# MICAL2 [F-actin]-monooxygenase MICAL2 in Homo sapiens (entries 1 to 194 of 388)

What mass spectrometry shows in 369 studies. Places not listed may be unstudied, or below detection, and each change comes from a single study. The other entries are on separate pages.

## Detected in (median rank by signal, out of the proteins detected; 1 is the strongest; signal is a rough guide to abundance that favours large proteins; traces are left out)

  CD4+ CAR-T cells; no. 95 of 5100 (1 study)
  SU.86.86 cells; no. 850 of 7900 (1 study)
  gingival fibroblasts (Homo sapiens with Human alphaherpesvirus 1); no. 690 of 5200 (1 study)
  MRC-5 cells (Homo sapiens with Simian adenovirus Y25 with Severe acute respiratory syndrome coronavirus 2); no. 740 of 5900 (1 study)
  renal proximal tubular epithelial cells; no. 870 of 7500 (1 study)
  mesenchymal stem cells; no. 850 of 6900 (2 studies, 610 to 1100)
  renal proximal tubular epithelial cells (Homo sapiens with BK polyomavirus); no. 900 of 7500 (1 study)
  liver endothelial cells; no. 1000 of 8400 (1 study)
  blood serum; no. 410 of 1300 (1 study)
  LM2 cells; no. 990 of 7400 (1 study)
  cardiac endothelial cells; no. 1100 of 8400 (1 study)
  TIG-3 cells; no. 1000 of 6700 (1 study)
  lung endothelial cells; no. 1200 of 8500 (1 study)
  valve interstitial cells; no. 1100 of 7600 (1 study)
  blood outgrowth endothelial cells; no. 1200 of 8300 (1 study)
  kidney endothelial cells; no. 1200 of 8500 (1 study)
  kidney tubular epithelial cells; no. 1300 of 9200 (1 study)
  bone marrow reticulocytes; no. 570 of 1700 (1 study)
  brain endothelial cells; no. 1300 of 8500 (1 study)
  iPSC-derived endothelial cells; no. 1200 of 6700 (1 study)
  SNU-423 cells; no. 1300 of 6600 (1 study)
  hepatic stellate cells; no. 1300 of 6400 (1 study)
  MDA-MB-231-LM2 cells; no. 1200 of 5600 (1 study)
  aortic endothelial cells; no. 1500 of 8600 (1 study)
  lymphoma cell lines; no. 1600 of 9100 (1 study)
  CHLA-266 cells; no. 900 of 2700 (1 study)
  Hs 578T cells; no. 1300 of 5600 (2 studies, 630 to 2100)
  coronary artery endothelial cells; no. 1300 of 4800 (1 study)
  BE(2)-C cells; no. 1600 of 7400 (1 study)
  astrocytes; no. 1400 of 5600 (1 study)
  PSN1 cells; no. 1800 of 8900 (1 study)
  HSMM-C3 cells; no. 1300 of 4100 (1 study)
  SNU-C5 cells (Homo sapiens with Escherichia coli); no. 1900 of 9100 (1 study)
  SaOS-2 cells; no. 1700 of 7000 (1 study)
  fibroblasts (Homo sapiens with Murine respirovirus); no. 1800 of 7300 (1 study)
  bladder cancer cell lines; no. 1400 of 4900 (1 study)
  osteoblasts; no. 1800 of 7100 (1 study)
  LX-2 cells; no. 1800 of 7300 (2 studies, 1700 to 1900)
  NCH82 cells; no. 1100 of 2600 (1 study)
  Calu-3 cells (Homo sapiens with Severe acute respiratory syndrome coronavirus 2); no. 1800 of 7400 (3 studies, 1800 to 3700)
  astrocytes (Homo sapiens with Human immunodeficiency virus 1 with Severe acute respiratory syndrome coronavirus 2); no. 1600 of 5600 (1 study)
  GAMG cells; no. 1800 of 7000 (2 studies, 1400 to 2200)
  RPTEC/TERT1 cells; no. 1400 of 4000 (1 study)
  myoblasts (Homo sapiens with Zika virus); no. 1300 of 3300 (1 study)
  podocytes; no. 1200 of 2700 (2 studies)
  SNU-C5 cells; no. 2000 of 8000 (1 study)
  myoblasts; no. 1300 of 3400 (1 study)
  triple-negative breast cancer cells; no. 1100 of 2300 (1 study)
  astrocytes (Homo sapiens with Severe acute respiratory syndrome coronavirus 2); no. 1700 of 5600 (1 study)
  iPSC-derived macrophages; no. 1900 of 7200 (2 studies, 930 to 3000)
  carotid atherosclerotic plaque; no. 1500 of 4400 (1 study)
  carotid artery; no. 1100 of 2200 (1 study)
  ARPE-19 cells; no. 1900 of 6600 (2 studies, 1300 to 2600)
  urothelial cells; no. 2100 of 7500 (1 study)
  urothelial cells (Homo sapiens with BK polyomavirus); no. 2100 of 7500 (1 study)
  cardiac fibroblasts; no. 1400 of 3200 (2 studies, 1200 to 1500)
  thoracic aorta; no. 2000 of 6800 (1 study)
  Huh7 cells; no. 2300 of 9000 (4 studies, 1700 to 5400)
  MRC-5 cells; no. 1800 of 4700 (2 studies, 1100 to 2400)
  bone marrow mesenchymal stem cells; no. 1900 of 5500 (2 studies, 1800 to 2000)
  aortic smooth muscle cells; no. 1900 of 5300 (1 study)
  mesangial cells; no. 2100 of 6800 (1 study)
  THP-1 macrophages (Homo sapiens with Vaccinia virus); no. 2200 of 7200 (1 study)
  SUM159PT cells; no. 1900 of 5600 (5 studies, 1600 to 3800)
  N/TERT-1 keratinocytes; no. 2200 of 6900 (1 study)
  RCC4 cells; no. 2100 of 6300 (1 study)
  A549 cells (Homo sapiens with Influenza A virus); no. 2500 of 8800 (2 studies, 2400 to 2600)
  T24 cells; no. 2000 of 5700 (3 studies, 1200 to 3100)
  cholangiocytes; no. 2300 of 7500 (1 study)
  HT-1080 cells; no. 1900 of 5000 (5 studies, 860 to 2800)
  U-87 MG cells; no. 2300 of 7400 (3 studies, 1400 to 2500)
  coronary artery smooth muscle cells; no. 1600 of 3600 (2 studies, 1500 to 1800)
  giant cell tumor of bone cells; no. 2300 of 7000 (1 study)
  hCMEC/D3 cells; no. 2000 of 5500 (2 studies, 790 to 3300)
  bone marrow mesenchymal stromal cells; no. 2100 of 5800 (1 study)
  JHOC-5 cells; no. 2300 of 6900 (2 studies, 2200 to 2500)
  1BR3-hTERT cells; no. 2400 of 7400 (1 study)
  AsPC-1 cells; no. 2100 of 5300 (2 studies, 1900 to 2200)
  fibroblasts; no. 2300 of 6800 (5 studies, 1700 to 3000)
  pancreatic cancer cells; no. 2400 of 7000 (2 studies, 2000 to 2800)
  bile duct; no. 1900 of 4600 (1 study)
  1321N1 cells; no. 3000 of 11000 (1 study)
  hTERT RPE-1 cells; no. 2500 of 7100 (3 studies, 690 to 3400)
  MDA-MB-231 cells; no. 2200 of 5600 (25 studies, middle half 1700 to 2600)
  Hep3B2.1-7 cells; no. 2400 of 6600 (1 study)
  CD8+ CAR-T cells; no. 2400 of 6400 (1 study)
  bone marrow stromal stem cells; no. 1800 of 3700 (1 study)
  low-grade serous ovarian cancer cells; no. 1700 of 3400 (1 study)
  HUVEC; no. 2400 of 6500 (5 studies, 1500 to 2500)
  K562 cells; no. 2600 of 7600 (8 studies, middle half 2300 to 3500)
  Calu-3 cells; no. 2600 of 7400 (2 studies, 1500 to 3700)
  HUVEC-CS cells; no. 2300 of 5900 (1 study)
  HBLAK cells; no. 1500 of 2400 (1 study)
  PANC-1 cells; no. 2600 of 7200 (4 studies, 2200 to 3100)
  A-498 cells; no. 2700 of 7400 (1 study)
  Caco-2 cells; no. 2400 of 5800 (2 studies, 2100 to 2600)
  LN-18 cells; no. 1500 of 2300 (1 study)
  AML cells; no. 2500 of 6000 (1 study)
  foreskin fibroblasts; no. 2700 of 7200 (1 study)
  H4 cells; no. 2300 of 5100 (1 study)
  dermal microvascular endothelial cells; no. 2600 of 6700 (2 studies, 2000 to 3200)
  iPSC-derived cardiac cells; no. 2700 of 6800 (1 study)
  SK-BR-3 cells; no. 2400 of 5600 (1 study)
  pleura; no. 2400 of 5500 (1 study)
  cultured cancer cells; no. 3000 of 8300 (1 study)
  THP-1 macrophages; no. 2400 of 5200 (4 studies, 1900 to 3700)
  KM12C cells; no. 2700 of 6800 (1 study)
  HFF-1 cells (Homo sapiens with Human betaherpesvirus 5); no. 2400 of 5100 (1 study)
  HT-29 cells; no. 3200 of 9100 (3 studies, 1700 to 3900)
  K029A cells; no. 2700 of 6600 (1 study)
  Caco-2 cells (Homo sapiens with Severe acute respiratory syndrome coronavirus 2); no. 2700 of 6100 (2 studies, 2200 to 3200)
  U2OS cells; no. 2900 of 7000 (10 studies, middle half 2400 to 3500)
  BJ-5ta cells; no. 2700 of 6400 (1 study)
  trophoblast stem cells; no. 2500 of 5200 (2 studies, 2300 to 2600)
  intestinal organoid monolayers (Homo sapiens with microbial community); no. 2700 of 6300 (1 study)
  DAOY cells; no. 2600 of 5900 (2 studies, 1800 to 3400)
  EBC-1 cells; no. 2900 of 7100 (1 study)
  liver sinusoidal endothelial cells; no. 2900 of 6800 (1 study)
  low-grade serous ovarian carcinoma cell lines; no. 2600 of 5500 (1 study)
  temporal artery; no. 2300 of 4200 (1 study)
  LPS141 cells; no. 3200 of 8200 (1 study)
  intestinal epithelial cell monolayers; no. 2600 of 5500 (1 study)
  HFF-1 cells; no. 2600 of 5400 (3 studies, 2500 to 4200)
  colorectal cancer organoids; no. 2800 of 6300 (2 studies, 1900 to 3700)
  PC-3 cells; no. 3000 of 7000 (4 studies, 2600 to 5000)
  SK-OV-3 cells; no. 2500 of 4900 (1 study)
  LS180 cells; no. 3700 of 11000 (1 study)
  cancer-associated fibroblasts; no. 2900 of 6700 (2 studies, 1400 to 4500)
  olfactory neuroepithelial cells; no. 2000 of 2900 (1 study)
  fibroblasts (Homo sapiens with Human betaherpesvirus 5); no. 3000 of 6900 (1 study)
  trophectoderm stem cells; no. 2000 of 3000 (1 study)
  KM12SM cells; no. 3000 of 6700 (1 study)
  GP2d cells; no. 2900 of 6200 (1 study)
  HMC3 cells; no. 3300 of 8100 (2 studies, 2600 to 4000)
  KGN cells; no. 2300 of 4100 (3 studies, 1500 to 2400)
  induced hepatocytes; no. 2800 of 5900 (1 study)
  HFFF-TERT fibroblasts (Homo sapiens with Human betaherpesvirus 5); no. 3100 of 7000 (2 studies, 2200 to 4000)
  PEO1 cells; no. 3000 of 6300 (1 study)
  dental pulp stem cells; no. 2500 of 4400 (1 study)
  myotubes; no. 2600 of 4800 (1 study)
  endothelial colony forming cells; no. 3400 of 8300 (1 study)
  Ishikawa cells; no. 3100 of 6800 (1 study)
  lung tumor; no. 2900 of 5900 (2 studies, 2900 to 3000)
  A549 cells; no. 3200 of 7100 (18 studies, middle half 2700 to 4300)
  iPSC-derived cardiomyocytes; no. 3100 of 6500 (3 studies, 2200 to 4600)
  placenta barrier model; no. 3200 of 7000 (1 study)
  LS1034 cells; no. 3400 of 7900 (1 study)
  dermal fibroblasts; no. 3000 of 5800 (6 studies, 2200 to 3400)
  iPSC-derived astrocytes; no. 3200 of 6900 (3 studies, 2800 to 3900)
  occipital artery; no. 2500 of 4200 (1 study)
  liver; no. 3000 of 5800 (2 studies, 2100 to 3900)
  ES-2 cells; no. 2700 of 4800 (1 study)
  lung microvascular endothelial cells; no. 2700 of 4600 (1 study)
  lentoid bodies; no. 3700 of 8700 (1 study)
  CD4+ T cells; no. 3500 of 7700 (1 study)
  RPE1 cells; no. 2900 of 5100 (2 studies, 2600 to 3200)
  proximal tubular epithelial cells; no. 3200 of 6400 (1 study)
  pancreas; no. 3200 of 6400 (1 study)
  MNT-1 cells; no. 3100 of 5800 (2 studies, 1700 to 4400)
  brain microvascular endothelial cells; no. 3300 of 6500 (2 studies, 2800 to 3700)
  SW480 cells; no. 3700 of 8000 (2 studies, 2100 to 5200)
  A549 cells (Homo sapiens with Simian adenovirus Y25 with Severe acute respiratory syndrome coronavirus 2); no. 3300 of 6400 (1 study)
  SNU-387 cells; no. 3300 of 6300 (2 studies, 2100 to 4400)
  umbilical vein endothelial cells; no. 3200 of 5900 (3 studies, 3200 to 4100)
  HPNE cells; no. 2900 of 4900 (1 study)
  SW620 cells; no. 3400 of 6800 (1 study)
  ovarian tumor; no. 3600 of 7300 (1 study)
  osteosarcoma cells; no. 3500 of 7100 (1 study)
  BLM cells; no. 3700 of 7700 (1 study)
  CuFi-5 cells; no. 2600 of 3700 (1 study)
  OVCAR-3 cells; no. 4000 of 8700 (2 studies, 2800 to 5100)
  ERα-CALUX cells; no. 2900 of 4700 (1 study)
  granulosa cells; no. 3200 of 5700 (1 study)
  CHME3 cells; no. 2600 of 3800 (1 study)
  MFM223 and MDA-MB-231 cells; no. 3600 of 6900 (1 study)
  DLD-1 cells; no. 3900 of 8100 (2 studies)
  skin fibroblasts; no. 2900 of 4500 (3 studies, 2500 to 3700)
  aortic valve; no. 2700 of 3800 (1 study)
  AGS cells; no. 3200 of 5300 (3 studies, 3100 to 4700)
  SKOV3-IP1 cells; no. 3500 of 6300 (1 study)
  HFFF2 cells; no. 3600 of 6700 (1 study)
  endothelial cells; no. 2900 of 4300 (1 study)
  KM12 cells; no. 3700 of 6700 (1 study)
  BT-474 cells; no. 3300 of 5600 (1 study)
  RKO cells; no. 3800 of 7100 (2 studies, 2600 to 4900)
  tumor pericytes; no. 3400 of 5600 (1 study)
  A549 cells (Homo sapiens with Influenza B virus); no. 3300 of 5300 (1 study)
  fibroblasts (Homo sapiens with human cytomegalovirus); no. 3700 of 6600 (1 study)
  NCI-H1975 cells; no. 4100 of 7900 (1 study)
  AC16 cells (Homo sapiens with Severe acute respiratory syndrome coronavirus 2); no. 3000 of 4400 (1 study)
  colorectal tumor; no. 4200 of 8000 (2 studies, 2600 to 5700)
  NIH:OVCAR-3 cells; no. 3300 of 4900 (1 study)
  bronchial epithelial cells; no. 3400 of 5500 (1 study)
  T47D cells; no. 3500 of 5600 (1 study)